# antithrombin (Antithrombin) in Salmo salar [Q9PTA8]

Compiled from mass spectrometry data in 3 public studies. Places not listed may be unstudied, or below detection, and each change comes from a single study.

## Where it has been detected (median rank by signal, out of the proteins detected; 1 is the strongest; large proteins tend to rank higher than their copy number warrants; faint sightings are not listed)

- blood serum; rank 55 of 440 (1 study)
- blood plasma; rank 51 of 370 (1 study)
- pituitary gland; rank 1600 of 9400 (1 study)
- telencephalon; rank 3900 of 9700 (1 study)
- optic tectum; rank 4700 of 9400 (1 study)
- medulla oblongata; rank 4700 of 9100 (1 study)
- cerebellum; rank 5200 of 9300 (1 study)